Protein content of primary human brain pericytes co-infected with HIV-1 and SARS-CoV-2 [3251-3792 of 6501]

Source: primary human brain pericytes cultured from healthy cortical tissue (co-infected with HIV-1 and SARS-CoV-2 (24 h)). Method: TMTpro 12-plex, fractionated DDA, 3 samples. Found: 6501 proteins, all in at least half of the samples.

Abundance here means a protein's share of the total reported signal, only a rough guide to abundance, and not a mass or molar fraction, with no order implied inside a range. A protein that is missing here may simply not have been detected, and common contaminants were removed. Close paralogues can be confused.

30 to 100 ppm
AAGAB; ABI2; ABR; ADO; ALAD; AP2S1; ARHGAP10; ARHGEF17; ARL2; ATP6V0A1; ATPAF1; BAX; BECN1.
BIRC6; C19orf53; CARD19; CASP3; CD276; CD58; CDC27; CDK12; CEP41; CHMP1A; CHPF2; CISD3; CNOT2.
CNOT9; COMMD10; COMMD9; CPSF4; DAD1; DCK; DDX20; DENND10; ENAM; EPB41; EPN2; ERG28; GGT7.
GOLPH3L; HDHD3; HSPA13; IRF2BP2; KCNAB2; KIF13B; LAMTOR3; LCLAT1; MAP3K20; MATN2; MED1; MEMO1; MIEF1.
MRPL52; MRPS18B; MTIF2; MYH14; NACC1; NDUFA11; NELFA; NIFK; NPEPL1; NRBP1; NSMCE3; OXR1; PACS1.
PAM; PARP12; PCDH18; PDPK1; PHIP; PHRF1; PLGRKT; POP1; PPP2R1B; PRPS2; PRXL2A; PTGR2; PTGR3.
PTPRA; RABEP2; RABL3; RACGAP1; RAMAC; RBM12B; RBMS1; RETREG3; RFC5; RIDA; SAR1B; SCAMP2; SCFD2.
SCRN2; SETD7; SH3BP1; SLC30A9; SMARCA1; SMARCA2; SPC25; STAG1; STRA6; SUGP1; SUMO3; SYNE1; SYVN1.
TAB1; TFIP11; TGFBR2; TIMMDC1; TJAP1; TMT1B; TMX4; TOM1L2; TOR4A; TRIM38; TSPAN3; TTC39C; TXN2.
UBAP2; UBE3C; UPF2; UQCC1; USP24; UTP11; UTP4; VAMP3; VKORC1; WDR75; ZC2HC1A; ZNF148.

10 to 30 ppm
AAAS; AAMP; AARSD1; ABHD16A; ABRACL; ACBD6; ACSS2; ADISSP; ALG6; ALG9; ALKBH5; ANK3; ANKMY2; ANKS1A; AP1S1; AQR; ARFGEF1; ARFGEF2; ASNS; ATM; ATP11C; ATP5MK; AVEN; B4GALT1; BANF1; BCAM; BET1L; BLOC1S3; BLOC1S5; BMI1.
BRAT1; BRCC3; BRI3BP; C11orf98; C5orf24; C9orf78; CALCOCO2; CAMK1; CAMLG; CCDC127; CCDC91; CCPG1; CCZ1B; CD74; CDC16; CDC23; CDKN2AIP; CDS2; CEMIP2; CENPB; CEP170B; CEP55; CFAP36; CFAP97; CHAF1A; CHCHD2; CIT; CLCN3; CLPTM1L; COG1.
COG6; COG7; COL5A1; CREB1; CRNKL1; CRYZL1; CSNK1D; CTCF; CUL4A; CUX1; CYBRD1; CYP1B1; CYP20A1; DCP1A; DCUN1D3; DDAH1; DDI2; DDX41; DDX47; DES; DHRS1; DHRS7B; DIP2B; DIS3L2; DNAJC16; DNAJC17; DNTTIP1; DPF2; DPH5; DYNLT1.
EARS2; EFL1; EGLN1; EHBP1L1; EIF4E2; ELP2; EPM2AIP1; EPS8L2; ERBB2; ERCC5; ERGIC2; ESF1; EXD2; EXOG; EXOSC1; EXOSC4; F11R; FAM120B; FAM177A1; FAT1; FDFT1; FHL1; FOXC2; FOXP1; FXN; GABARAP; GAK; GALNS; GBP4; GCSH.
GFER; GGA3; GIPC1; GMPPB; GNAI1; GOLGA7; GPHN; GPNMB; GSTZ1; GTF2A1; GTF2A2; GTPBP6; H2BC26; HABP4; HDHD5; HERC6; HMOX1; HNRNPCL1; HS1BP3; HS2ST1; HSCB; HSPA4L; HTRA2; IFT81; IMP4; INPPL1; IPO11; IRF3; ISCA2; ITGA1.
ITGA11; KCMF1; KIAA2013; KIF4A; LAMTOR2; LARP4; LCMT1; LIG3; LMBRD1; LPCAT1; LPCAT2; LPIN1; LTBP2; LYPD3; LYRM2; LYRM4; LYRM7; MACROH2A2; MAP1A; MAP3K7; MAP7D3; MEPCE; METTL1; METTL3; MGLL; MIPEP; MKRN2; MLLT1; MMP2; MNAT1.
MORF4L1; MPI; MRPL14; MRPL16; MRPL32; MRPL33; MRPL42; MRPL55; MRPS11; MRPS12; MRPS18C; MRTFB; MSI2; MT-CO1; MTA1; MTHFS; MTMR1; MTR; NBN; NCAPG; NCAPH; NCK1; NCS1; NDC1; NDUFB8; NECAP1; NEDD4; NEK2; NEU1; NGDN.
NGLY1; NKRF; NME7; NOA1; NOB1; NOC4L; NOL10; NOL7; NOL8; NOP14; NOP53; NOP9; NRAS; NRM; NSA2; NT5DC3; NUDT15; NUDT2; NUDT4; NUMBL; NUP35; NUP37; OGFOD3; OSTC; PABPC3; PAK1IP1; PARP10; PCBD1; PDCL3; PEDS1.
PFDN4; PFDN5; PGK2; PHACTR4; PHC2; PHKB; PIGK; PIH1D1; PIK3R4; PLD1; PLXNA2; POGLUT2; POGLUT3; POGZ; POLR1A; POLR2H; POLR2M; PPIP5K2; PPM1B; PPP1R2; PPP1R21; PPP2CA; PPP2R5E; PPP4R3A; PPP6R1; PRKACA; PRMT3; PRORP; PRRC2B; PSMG2.
PTBP3; PTDSS2; PTEN; PUDP; RAB24; RAB29; RAB3D; RAB4A; RAB8B; RAB9A; RABAC1; RABGGTB; RANBP6; RBBP9; RBFOX2; RBM19; RBM33; RBM42; RBM6; RBPJ; RDH13; REPS2; REXO4; RFC3; RHOB; RINT1; RIOX2; RNF181; RPL36AL; RPLP1.
RRP8; RTCA; RWDD4; S1PR3; SCAF11; SCD; SERPING1; SETD3; SF3B5; SHTN1; SLC12A9; SLC15A4; SLC16A1; SLC25A4; SLC2A1; SLC30A1; SLC33A1; SLC35F6; SLMAP; SMAD5; SNRPE; SPATS2; SPEN; SPG21; SPPL2A; SPRYD7; STEAP3; STK4; STX10; STX17.
STX6; STXBP1; SUMO4; SUPT4H1; SVEP1; SYF2; TACSTD2; TAF6; TAPBPL; TBC1D23; TBC1D8; TBCEL; TCF25; TELO2; TERF2IP; TGOLN2; THTPA; TIGAR; TIMM21; TIMM23; TMBIM1; TMEM167A; TMEM179B; TMEM19; TMEM192; TMEM63B; TNS1; TPBG; TRAPPC12; TRIP4.
TRMT1L; TRMT5; TSC22D4; TSPAN14; TSPAN4; TTC19; TTC4; TTC9C; TTPAL; TTYH3; TUSC3; UBA5; UBAP1; UBE2D2; UBE2E1; UBE2R2; UBE2S; UBE4B; UBQLN1; UBQLN2; UBQLN4; UGGT2; UQCRH; VAMP7; VCAN; VIPAS39; VKORC1L1; VMA12; VMP1; VPS26B.
VPS33B; VSIR; WAPL; WASHC2A; WDFY1; WDR37; WDR46; WDR48; WDR70; WIPF2; WLS; XPO5; YES1; YIPF4; YTHDF1; ZC3H11A; ZC3HC1; ZEB2; ZFP91; ZFPL1; ZFYVE19; ZMIZ1; ZNF622.